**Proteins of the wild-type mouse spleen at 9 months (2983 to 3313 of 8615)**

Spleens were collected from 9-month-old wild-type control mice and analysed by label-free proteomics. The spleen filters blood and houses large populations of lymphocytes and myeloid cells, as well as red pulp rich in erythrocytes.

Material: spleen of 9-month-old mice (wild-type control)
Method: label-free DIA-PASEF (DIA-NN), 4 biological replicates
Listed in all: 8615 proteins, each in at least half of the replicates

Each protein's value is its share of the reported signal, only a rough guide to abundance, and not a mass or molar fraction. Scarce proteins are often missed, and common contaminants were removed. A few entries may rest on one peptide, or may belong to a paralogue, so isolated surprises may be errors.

Poldip3: 45 ppm; Casq2: 45 ppm; Spg7: 45 ppm; Pdcd11: 45 ppm; Prkdc: 45 ppm; Mrpl39: 44 ppm; Dynll1: 44 ppm; Arrb2: 44 ppm; Uchl1: 44 ppm; Stx4: 44 ppm; Tnfaip8: 44 ppm; Map7d1: 44 ppm; Ppp1cb: 44 ppm; Tubb3: 44 ppm; Prpsap1: 44 ppm; Lck: 44 ppm; Mdn1: 44 ppm; Lama4: 44 ppm; Dennd4c: 44 ppm; Btf3: 44 ppm; F9: 44 ppm; Akt1: 44 ppm; Prxl2a: 44 ppm; Mt-Cyb: 44 ppm; Cops8: 44 ppm; Tsc22d4: 44 ppm; Synrg: 44 ppm; Fgd3: 44 ppm.
Rrp9: 44 ppm; Septin6: 44 ppm; Hspa13: 44 ppm; Itga5: 44 ppm; Rmdn3: 44 ppm; Med14: 44 ppm; Uba5: 44 ppm; Babam2: 44 ppm; Atp6v1f: 44 ppm; P2rx4: 44 ppm; Arfgap1: 44 ppm; Isy1: 43 ppm; Eny2: 43 ppm; Tbc1d5: 43 ppm; Tbc1d17: 43 ppm; Gnl3: 43 ppm; Tcirg1: 43 ppm; Ldhd: 43 ppm; Ndrg2: 43 ppm; Chmp1b1: 43 ppm; Otulin: 43 ppm; Satb1: 43 ppm; Mtco1: 43 ppm; Scamp3: 43 ppm; Naa10: 43 ppm; Tars2: 43 ppm; Atxn2: 43 ppm; Ero1b: 43 ppm.
Osgep: 43 ppm; Ncaph: 43 ppm; Adam17: 43 ppm; Hpgds: 43 ppm; Ppl: 43 ppm; Pgam2: 43 ppm; Cutc: 43 ppm; Snrpg: 43 ppm; Wasl: 43 ppm; Baz1a: 43 ppm; Rasal3: 43 ppm; Ube4a: 43 ppm; Sccpdh: 43 ppm; Stk38: 43 ppm; Scyl2: 43 ppm; Mark2: 43 ppm; Fscn1: 43 ppm; Sncg: 43 ppm; Dap3: 43 ppm; Cavin3: 43 ppm; Vars2: 43 ppm; Cd200: 43 ppm; Gtf2f1: 43 ppm; Gsk3b: 43 ppm; F11r: 43 ppm; Atp11c: 43 ppm; Git1: 43 ppm; Inppl1: 43 ppm.
Trappc1: 43 ppm; Larp4b: 43 ppm; Itga4: 43 ppm; Cd2bp2: 43 ppm; Ric8a: 42 ppm; Gemin5: 42 ppm; Hbs1l: 42 ppm; Wdr82: 42 ppm; Hpgd: 42 ppm; Ndufb6: 42 ppm; Lamtor1: 42 ppm; Cd5l: 42 ppm; Nt5c3b: 42 ppm; Ebna1bp2: 42 ppm; Lgalsl: 42 ppm; Exoc1: 42 ppm; Pef1: 42 ppm; Relch: 42 ppm; Ubfd1: 42 ppm; Uba3: 42 ppm; Rbp1: 42 ppm; Rprd2: 42 ppm; Ptcd3: 42 ppm; Mrps5: 42 ppm; Cd81: 42 ppm; Pfdn1: 42 ppm; Mrps31: 42 ppm; Tmem30a: 42 ppm.
Arl1: 42 ppm; Gmds: 42 ppm; Crnkl1: 42 ppm; Mfn1: 42 ppm; Nbeal2: 42 ppm; Septin1: 42 ppm; Fgd2: 42 ppm; Eci2: 42 ppm; Atp1b1: 42 ppm; Fhip2a: 42 ppm; Nexn: 42 ppm; Trir: 42 ppm; Mtm1: 42 ppm; Plcg1: 42 ppm; Ces2a: 42 ppm; Fau: 42 ppm; Eng: 42 ppm; Clcc1: 42 ppm; Ppp2r5d: 42 ppm; Alcam: 42 ppm; Ppp1r8: 42 ppm; Mrps23: 42 ppm; Slc2a3: 42 ppm; Rnf25: 42 ppm; Tbc1d13: 42 ppm; Pank4: 42 ppm; Aatf: 41 ppm; Ubxn7: 41 ppm.
Dok3: 41 ppm; Tbc1d10c: 41 ppm; Larp7: 41 ppm; Isca2: 41 ppm; Ppp4c: 41 ppm; Tbrg4: 41 ppm; Qprt: 41 ppm; Adgre4: 41 ppm; Gatad2b: 41 ppm; Nufip2: 41 ppm; Mcu: 41 ppm; Igkv6-32: 41 ppm; Arhgap15: 41 ppm; Dr1: 41 ppm; Ptp4a1: 41 ppm; Icam2: 41 ppm; Bicd2: 41 ppm; Nqo1: 41 ppm; Tmx4: 41 ppm; Shfl: 41 ppm; Cyp51a1: 41 ppm; Tor1aip2: 41 ppm; Clic5: 41 ppm; Tubg1: 41 ppm; Daam1: 41 ppm; Ppp1r11: 41 ppm; Mre11: 41 ppm; Sdhd: 41 ppm.
Xrn1: 41 ppm; Ctr9: 41 ppm; Def6: 41 ppm; Gmpr2: 41 ppm; Macrod1: 41 ppm; Trmt5: 41 ppm; Kmo: 41 ppm; Dars2: 41 ppm; Ap3s1: 41 ppm; Golga5: 41 ppm; Mrpl13: 41 ppm; Tsg101: 41 ppm; Stxbp1: 41 ppm; Heatr3: 41 ppm; Cdh2: 41 ppm; Atrx: 41 ppm; Gnb1: 41 ppm; Agps: 41 ppm; Dhrs7b: 41 ppm; Cpn2: 41 ppm; Plin4: 40 ppm; Fndc3a: 40 ppm; Pkp2: 40 ppm; Fam3c: 40 ppm; Slc25a22: 40 ppm; Ndufb4: 40 ppm; Aamdc: 40 ppm; Plch1: 40 ppm.
Bst2: 40 ppm; Glyat: 40 ppm; Ces2e: 40 ppm; Rabgap1: 40 ppm; Tmem33: 40 ppm; Zranb2: 40 ppm; Palm: 40 ppm; Znfx1: 40 ppm; Pcm1: 40 ppm; Wrnip1: 40 ppm; Bclaf3: 40 ppm; Ces1: 40 ppm; Uck1: 40 ppm; Flot2: 40 ppm; Rnf31: 40 ppm; Bri3bp: 40 ppm; Zfr: 40 ppm; Aftph: 40 ppm; Wdr18: 40 ppm; Add2: 40 ppm; Ddah1: 40 ppm; Itga2: 40 ppm; Slc9a1: 40 ppm; Rabgap1l: 40 ppm; Pcf11: 40 ppm; Pgam5: 40 ppm; Ranbp10: 40 ppm; Peak1: 40 ppm.
Fgfr1op2: 40 ppm; Ppp2r1b: 40 ppm; Poglut1: 40 ppm; Mphosph10: 40 ppm; Ipo4: 40 ppm; Abcf3: 40 ppm; Virma: 40 ppm; Mapt: 40 ppm; Skic2: 40 ppm; Atp5mk: 39 ppm; Dpf2: 39 ppm; Cog5: 39 ppm; Spen: 39 ppm; Col15a1: 39 ppm; Cnot9: 39 ppm; Syngr2: 39 ppm; Gabpa: 39 ppm; Vipas39: 39 ppm; Pus1: 39 ppm; Clptm1: 39 ppm; Prune1: 39 ppm; Adpgk: 39 ppm; Kri1: 39 ppm; Slc27a2: 39 ppm; Hspa12b: 39 ppm; Derl1: 39 ppm; Rbm42: 39 ppm; Snrpb2: 39 ppm.
Plcl2: 39 ppm; Mdc1: 39 ppm; Dcaf7: 39 ppm; Lcmt1: 39 ppm; Cyp2d22: 39 ppm; Ndufa12: 39 ppm; Mrpl45: 39 ppm; Cdc16: 39 ppm; Timm10: 39 ppm; Washc1: 39 ppm; Parp14: 39 ppm; F10: 39 ppm; Mff: 39 ppm; Snx17: 39 ppm; Diaph2: 39 ppm; Slc29a1: 39 ppm; Septin4: 39 ppm; Rab43: 39 ppm; Tsr1: 39 ppm; Gale: 39 ppm; Cog2: 39 ppm; Dck: 39 ppm; Tbl2: 39 ppm; Pfkfb1: 38 ppm; Upf2: 38 ppm; Magt1: 38 ppm; Etnppl: 38 ppm; Arid1b: 38 ppm.
Pdhx: 38 ppm; Pfdn5: 38 ppm; Ilkap: 38 ppm; Mlycd: 38 ppm; Erc1: 38 ppm; Nup35: 38 ppm; Trip11: 38 ppm; Itgax: 38 ppm; Ifi205a: 38 ppm; Acbd5: 38 ppm; Parvg: 38 ppm; Traf3ip3: 38 ppm; Rftn1: 38 ppm; Axl: 38 ppm; Wdr5: 38 ppm; Lrrc8c: 38 ppm; Tbl3: 38 ppm; Pcbd1: 38 ppm; Exosc5: 38 ppm; Os9: 38 ppm; Dcaf8: 38 ppm; Btaf1: 38 ppm; Eipr1: 38 ppm; Reep5: 38 ppm; Ube2c: 38 ppm; Mfap4: 38 ppm; Tradd: 38 ppm; B430319F04Rik: 38 ppm.
Rnf20: 38 ppm; Dock1: 38 ppm; Rab5a: 38 ppm; Slirp: 38 ppm; Kif18b: 38 ppm; Smpd2: 38 ppm; Mgst1: 38 ppm; Cyth4: 38 ppm; Uap1: 38 ppm; Fhl3: 38 ppm; Mtx2: 38 ppm; Prim1: 38 ppm; Actr10: 38 ppm; Acad11: 38 ppm; Mapk8: 38 ppm; Tle3: 38 ppm; Ccdc6: 38 ppm; Vamp5: 38 ppm; Ufsp2: 38 ppm; Gm12250: 37 ppm; Jup: 37 ppm; Mcpt4: 37 ppm; Sdhc: 37 ppm.